**SAUSA300_0303 – Putative lipoprotein, Staphylococcus aureus**

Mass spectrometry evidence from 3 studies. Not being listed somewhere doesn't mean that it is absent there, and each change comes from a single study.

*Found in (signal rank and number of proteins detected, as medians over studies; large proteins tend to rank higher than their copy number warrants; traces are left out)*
  cultured cells  rank 1200 of 1900 (2 studies)

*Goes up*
  Staphylococcus aureus USA300 Lac (JE2) cells; 6 µM L15 (5 h) vs DMSO: 1.7-fold (n=4)
  Staphylococcus aureus USA300 JE2 cultures in BHI broth; cefazolin (16 µg/mL) vs untreated: 2.9-fold (n=3)

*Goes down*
  cells of Staphylococcus aureus USA300 LAC grown in TSB; 6 h vs 3 h of growth: 1.7-fold (n=4)
  cells of Staphylococcus aureus USA300 LAC grown in TSB; 16 h vs 3 h of growth: 1.7-fold (n=4)